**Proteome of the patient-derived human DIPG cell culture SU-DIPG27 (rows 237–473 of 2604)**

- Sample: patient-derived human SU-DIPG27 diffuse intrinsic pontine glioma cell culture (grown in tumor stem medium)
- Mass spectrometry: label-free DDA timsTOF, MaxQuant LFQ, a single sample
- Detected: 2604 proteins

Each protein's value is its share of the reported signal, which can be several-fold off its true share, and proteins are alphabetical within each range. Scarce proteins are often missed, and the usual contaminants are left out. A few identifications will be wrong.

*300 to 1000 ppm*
Symbol	Protein
ABCD3	ATP-binding cassette sub-family D member 3
ACO2	Aconitate hydratase, mitochondrial
ACOT7	Cytosolic acyl coenzyme A thioester hydrolase
ACTB	Actin, cytoplasmic 1
ACTR1A	Alpha-centractin
ADAR	Double-stranded RNA-specific adenosine deaminase
AHCY	Adenosylhomocysteinase
ALDH2	Aldehyde dehydrogenase, mitochondrial
ALDH7A1	Alpha-aminoadipic semialdehyde dehydrogenase
ANXA6	Annexin A6
APEX1	DNA repair nuclease/redox regulator APEX1
APMAP	Adipocyte plasma membrane-associated protein
ARF1	ADP-ribosylation factor 1
ATIC	Bifunctional purine biosynthesis protein ATIC
ATP5PB	ATP synthase peripheral stalk subunit b, mitochondrial
BANF1	Barrier-to-autointegration factor
BLVRA	Biliverdin reductase A
BZW2	eIF5-mimic protein 1
CALR	Calreticulin
CAND1	Cullin-associated NEDD8-dissociated protein 1
CAPZA1	F-actin-capping protein subunit alpha-1
CCT2	T-complex protein 1 subunit beta
CCT3	T-complex protein 1 subunit gamma
CCT4	T-complex protein 1 subunit delta
CCT5	T-complex protein 1 subunit epsilon
CCT6A	T-complex protein 1 subunit zeta
CCT8	T-complex protein 1 subunit theta
CDK1	Cyclin-dependent kinase 1
CHD4	Chromodomain-helicase-DNA-binding protein 4
CKAP4	Cytoskeleton-associated protein 4
CORO1C	Coronin-1C
COX4I1	Cytochrome c oxidase subunit 4 isoform 1, mitochondrial
COX5A	Cytochrome c oxidase subunit 5A, mitochondrial
CPNE3	Copine-3
CRMP1	Dihydropyrimidinase-related protein 1
CRYAB	Alpha-crystallin B chain
CYC1	Cytochrome c1, heme protein, mitochondrial
CYRIB	CYFIP-related Rac1 interactor B
DDOST	Dolichyl-diphosphooligosaccharide--protein glycosyltransferase 48 kDa subunit
DDT/DDTL	D-dopachrome decarboxylase
DDX1	ATP-dependent RNA helicase DDX1
DDX18	ATP-dependent RNA helicase DDX18
DDX21	Nucleolar RNA helicase 2
DDX39A	ATP-dependent RNA helicase DDX39A
DDX3X	ATP-dependent RNA helicase DDX3X
DEK	Protein DEK
DHX15	ATP-dependent RNA helicase DHX15
DKC1	H/ACA ribonucleoprotein complex subunit DKC1
DPYSL2	Dihydropyrimidinase-related protein 2
DUT	Deoxyuridine 5'-triphosphate nucleotidohydrolase, mitochondrial
DYNLL1	Dynein light chain 1, cytoplasmic
EEF1B2	Elongation factor 1-beta
EEF1D	Elongation factor 1-delta
EIF4A3	Eukaryotic initiation factor 4A-III
EIF4E	Eukaryotic translation initiation factor 4E
ESD	S-formylglutathione hydrolase
F10	Coagulation factor X
FABP7	Fatty acid-binding protein, brain
FASN	Fatty acid synthase
FBL	rRNA 2'-O-methyltransferase fibrillarin
FDFT1	Squalene synthase
FH	Fumarate hydratase, mitochondrial
G3BP1	Ras GTPase-activating protein-binding protein 1
GARS1	Glycine--tRNA ligase
GDI1	Rab GDP dissociation inhibitor alpha
GNB1	Guanine nucleotide-binding protein G(I)/G(S)/G(T) subunit beta-1
GOLT1B	Vesicle transport protein GOT1B
GSN	Gelsolin
H1-10	Histone H1.10
H1-2	Histone H1.2
HADHA	Trifunctional enzyme subunit alpha, mitochondrial
HADHB	Trifunctional enzyme subunit beta, mitochondrial
HDAC2	Histone deacetylase 2
HDGFL2	Hepatoma-derived growth factor-related protein 2
HDHD5	Haloacid dehalogenase-like hydrolase domain-containing 5
HIBADH	3-hydroxyisobutyrate dehydrogenase, mitochondrial
HMGA1	High mobility group protein HMG-I/HMG-Y
HNRNPA3	Heterogeneous nuclear ribonucleoprotein A3
HNRNPF	Heterogeneous nuclear ribonucleoprotein F
HNRNPUL2	Heterogeneous nuclear ribonucleoprotein U-like protein 2
HSD17B10	3-hydroxyacyl-CoA dehydrogenase type-2
HSD17B12	Very-long-chain 3-oxoacyl-CoA reductase
HSD17B4	Peroxisomal multifunctional enzyme type 2
HSPA1B/HSPA1A	Heat shock 70 kDa protein 1B
HSPB1	Heat shock protein beta-1
HYOU1	Hypoxia up-regulated protein 1
IGF2BP3	Insulin-like growth factor 2 mRNA-binding protein 3
IMMT	MICOS complex subunit MIC60
KHDRBS1	KH domain-containing, RNA-binding, signal transduction-associated protein 1
KPNB1	Importin subunit beta-1
LAP3	Cytosol aminopeptidase
LARS1	Leucine--tRNA ligase, cytoplasmic
LBR	Delta(14)-sterol reductase LBR
LGALS1	Galectin-1
LMNA	Prelamin-A/C
LRPPRC	Leucine-rich PPR motif-containing protein, mitochondrial
LSM4	U6 snRNA-associated Sm-like protein LSm4
LUC7L	Putative RNA-binding protein Luc7-like 1
MAP1B	Microtubule-associated protein 1B
MAP2	Microtubule-associated protein 2
MAPRE1	Microtubule-associated protein RP/EB family member 1
MCM7	DNA replication licensing factor MCM7
MDH1	Malate dehydrogenase, cytoplasmic
MFGE8	Lactadherin
MGST3	Glutathione S-transferase 3, mitochondrial
MRPL12	Large ribosomal subunit protein bL12m
MT-CO2	Cytochrome c oxidase subunit 2
MTA2	Metastasis-associated protein MTA2
MTCH2	Mitochondrial carrier homolog 2
MTHFD1	C-1-tetrahydrofolate synthase, cytoplasmic
MYEF2	Myelin expression factor 2
MYH9	Myosin-9
NACA	Nascent polypeptide-associated complex subunit alpha, muscle-specific form
NASP	Nuclear autoantigenic sperm protein
NDUFA9	NADH dehydrogenase [ubiquinone] 1 alpha subcomplex subunit 9, mitochondrial
NNT	NAD(P) transhydrogenase, mitochondrial
NOP56	Nucleolar protein 56
NUDC	Nuclear migration protein nudC
NUMA1	Nuclear mitotic apparatus protein 1
OLA1	Obg-like ATPase 1
OTUB1	Ubiquitin thioesterase OTUB1
OXCT1	Succinyl-CoA:3-ketoacid coenzyme A transferase 1, mitochondrial
PABPC1	Polyadenylate-binding protein 1
PAFAH1B2	Platelet-activating factor acetylhydrolase IB subunit alpha2
PAFAH1B3	Platelet-activating factor acetylhydrolase IB subunit alpha1
PAICS	Bifunctional phosphoribosylaminoimidazole carboxylase/phosphoribosylaminoimidazole succinocarboxamide synthetase
PAPSS1	Bifunctional 3'-phosphoadenosine 5'-phosphosulfate synthase 1
PARK7	Parkinson disease protein 7
PCNA	Proliferating cell nuclear antigen
PDHB	Pyruvate dehydrogenase E1 component subunit beta, mitochondrial
PGD	6-phosphogluconate dehydrogenase, decarboxylating
PGRMC2	Membrane-associated progesterone receptor component 2
PNN	Pinin
POLDIP3	Polymerase delta-interacting protein 3
PPP2R1A	Serine/threonine-protein phosphatase 2A 65 kDa regulatory subunit A alpha isoform
PPT1	Palmitoyl-protein thioesterase 1
PRDX4	Peroxiredoxin-4
PRDX5	Peroxiredoxin-5, mitochondrial
PRKDC	DNA-dependent protein kinase catalytic subunit
PRPF19	Pre-mRNA-processing factor 19
PSAT1	Phosphoserine aminotransferase
PSMB2	Proteasome subunit beta type-2
PSMD3	26S proteasome non-ATPase regulatory subunit 3
PSMD7	26S proteasome non-ATPase regulatory subunit 7
QKI	KH domain-containing RNA-binding protein QKI
RAB14	Ras-related protein Rab-14
RAB1A	Ras-related protein Rab-1A
RAB5C	Ras-related protein Rab-5C
RAB6A	Ras-related protein Rab-6A
RACK1	Small ribosomal subunit protein RACK1
RAD23B	UV excision repair protein RAD23 homolog B
RBM14	RNA-binding protein 14
RBM3	RNA-binding protein 3
RCC1	Regulator of chromosome condensation
RCN1	Reticulocalbin-1
RHOA	Transforming protein RhoA
RNPS1	RNA-binding protein with serine-rich domain 1
RPL10	Large ribosomal subunit protein uL16
RPL12	Large ribosomal subunit protein uL11
RPL13A	Large ribosomal subunit protein uL13
RPL15	Large ribosomal subunit protein eL15
RPL19	Large ribosomal subunit protein eL19
RPL22	Large ribosomal subunit protein eL22
RPL23	Large ribosomal subunit protein uL14
RPL28	Large ribosomal subunit protein eL28
RPL29	Large ribosomal subunit protein eL29
RPL35A	Large ribosomal subunit protein eL33
RPL39P5/RPL39	Putative ribosomal protein eL39-like 5
RPL9	Large ribosomal subunit protein uL6
RPLP0/RPLP0P6	Large ribosomal subunit protein uL10
RPN1	Dolichyl-diphosphooligosaccharide--protein glycosyltransferase subunit 1
RPS11	Small ribosomal subunit protein uS17
RPS15	Small ribosomal subunit protein uS19
RPS2	Small ribosomal subunit protein uS5
RPS20	Small ribosomal subunit protein uS10
RPS23	Small ribosomal subunit protein uS12
RPS24	Small ribosomal subunit protein eS24
RPS25	Small ribosomal subunit protein eS25
RPS27	Small ribosomal subunit protein eS27
RPS3	Small ribosomal subunit protein uS3
RPS5	Small ribosomal subunit protein uS7
RPS6	Small ribosomal subunit protein eS6
RPS8	Small ribosomal subunit protein eS8
RPS9	Small ribosomal subunit protein uS4
RTCB	RNA-splicing ligase RtcB homolog
RTN4	Reticulon-4
RTRAF	RNA transcription, translation and transport factor protein
RUVBL1	RuvB-like 1
SAFB	Scaffold attachment factor B1
SARNP	SAP domain-containing ribonucleoprotein
SARS1	Serine--tRNA ligase, cytoplasmic
SEC22B	Vesicle-trafficking protein SEC22b
SEPTIN2	Septin-2
SF3B1	Splicing factor 3B subunit 1
SF3B2	Splicing factor 3B subunit 2
SF3B3	Splicing factor 3B subunit 3
SLC25A1	Tricarboxylate transport protein, mitochondrial
SLC25A4	ADP/ATP translocase 1
SLC25A5	ADP/ATP translocase 2
SMARCA5	SWI/SNF-related matrix-associated actin-dependent regulator of chromatin subfamily A member 5
SNRNP200	U5 small nuclear ribonucleoprotein 200 kDa helicase
SNRPA	U1 small nuclear ribonucleoprotein A
SNRPG/SNRPGP15	Small nuclear ribonucleoprotein G
SOD1	Superoxide dismutase [Cu-Zn]
SRM	Spermidine synthase
SRP14	Signal recognition particle 14 kDa protein
SRRT	Serrate RNA effector molecule homolog
SUMO2	Small ubiquitin-related modifier 2
SUPT16H	FACT complex subunit SPT16
TAF15	TATA-binding protein-associated factor 2N
TARDBP	TAR DNA-binding protein 43
TCP1	T-complex protein 1 subunit alpha
TFAM	Transcription factor A, mitochondrial
THBS1	Thrombospondin-1
THBS4	Thrombospondin-4
THRAP3	Thyroid hormone receptor-associated protein 3
THY1	Thy-1 membrane glycoprotein
THYN1	Thymocyte nuclear protein 1
TMCO1	Calcium load-activated calcium channel
TOP1	DNA topoisomerase 1
TOP2A	DNA topoisomerase 2-alpha
TOP2B	DNA topoisomerase 2-beta
TRA2A	Transformer-2 protein homolog alpha
TRAP1	Heat shock protein 75 kDa, mitochondrial
TUFM	Elongation factor Tu, mitochondrial
TXNDC5	Thioredoxin domain-containing protein 5
U2AF1/U2AF1L4	Splicing factor U2AF 35 kDa subunit
UBE2N	Ubiquitin-conjugating enzyme E2 N
UBE2V1	Ubiquitin-conjugating enzyme E2 variant 1
UBQLN4	Ubiquilin-4
UQCRC1	Cytochrome b-c1 complex subunit 1, mitochondrial
UQCRC2	Cytochrome b-c1 complex subunit 2, mitochondrial
VARS1	Valine--tRNA ligase
VDAC2	Non-selective voltage-gated ion channel VDAC2
VDAC3	Non-selective voltage-gated ion channel VDAC3
YARS1	Tyrosine--tRNA ligase, cytoplasmic
YWHAZ	14-3-3 protein zeta/delta